== Caenorhabditis elegans uba-2 – SUMO-activating enzyme subunit uba-2 [Q9NAN1] ==

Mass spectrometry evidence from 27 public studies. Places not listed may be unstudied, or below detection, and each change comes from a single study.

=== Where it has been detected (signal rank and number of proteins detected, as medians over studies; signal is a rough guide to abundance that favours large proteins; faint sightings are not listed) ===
• embryo	no. 330 of 1900 (1 study)
• whole animal	no. 1600 of 4700 (4 studies, 710 to 1600)
• whole body	no. 1600 of 5100 (8 studies, middle half 1400 to 2200)
• whole organism	no. 1600 of 4100 (6 studies, 790 to 2300)
• dauer larva	no. 1600 of 3100 (1 study)
• gonad	no. 1700 of 2700 (1 study)
• L4 larva	no. 2600 of 6000 (1 study)
• larva	no. 2000 of 3300 (1 study)
• gravid adult	no. 2100 of 3400 (1 study)
• young adult	no. 2800 of 5200 (2 studies, 2400 to 3200)

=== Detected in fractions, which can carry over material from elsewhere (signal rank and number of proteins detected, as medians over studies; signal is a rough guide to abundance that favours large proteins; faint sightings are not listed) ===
• whole-animal lysate, insoluble fraction	no. 670 of 2700 (1 study)

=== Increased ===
• single whole adult Caenorhabditis elegans worms; adult day 10 vs adult day 1: 1.8x (n=10)
• single whole adult Caenorhabditis elegans worms; adult day 10 vs adult day 5: 1.6x (n=10)
• insoluble protein aggregates from Caenorhabditis elegans; day 6 vs day 0, wild type: 2.9x (n=3)
• whole adult C. elegans worms; day 15 vs day 1 of adulthood, wild type: 2.3x (n=4)
• whole adult Caenorhabditis elegans worms fed E. coli HT115; adult day 12 vs adult day 2, both control RNAi: 1.6x (n=5)
• whole 4-day-old adult Caenorhabditis elegans EG1285 unc-47p::GFP GABAergic reporter worms; 200 µg/mL silica nanoparticles vs water mock control: 1.8x (n=6)
• 1-day-old adult Caenorhabditis elegans wild-type worms; cisplatin (300 ug/ml, 6 h) vs untreated: 1.3x (n=4)

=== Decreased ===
• soluble fraction of lysate from non-synchronized hsp-17 deletion Caenorhabditis elegans heated at 37 °C; added Sip1 vs no added chaperone: 1.8x (n=4)
• whole adult C. elegans worms; daf-2(e1370) vs wild type, both at day 15 of adulthood: 1.7x (n=4)

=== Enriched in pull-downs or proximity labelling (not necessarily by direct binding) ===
• antiserum co-immunoprecipitations from lysate of mixed-stage Caenorhabditis elegans worms; Sip1 pull-down vs pre-immune serum control, at 20 °C: 3.3x (n=3)
• antiserum co-immunoprecipitations from lysate of mixed-stage Caenorhabditis elegans worms; Hsp16.2 pull-down vs pre-immune serum control, at 20 °C: 5x (n=3)
• antiserum co-immunoprecipitations from lysate of mixed-stage Caenorhabditis elegans worms; Sip1 pull-down vs pre-immune serum control, at 37 °C: 2.4x (n=3)